# Acyl-coenzyme A thioesterase 8 (C37H5.13) in Caenorhabditis elegans

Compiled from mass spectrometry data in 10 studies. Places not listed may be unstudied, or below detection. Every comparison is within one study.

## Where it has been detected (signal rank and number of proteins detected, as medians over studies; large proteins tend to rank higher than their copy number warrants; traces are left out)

whole organism: #1800 of 5100 (3 studies, 1700 to 2000)
young adult: #1900 of 5400 (1 study)
dauer larva: #1600 of 3100 (1 study)
larva: #1900 of 3300 (1 study)
whole body: #2600 of 5100 (2 studies)
whole animal: #3000 of 5000 (3 studies, 1600 to 4100)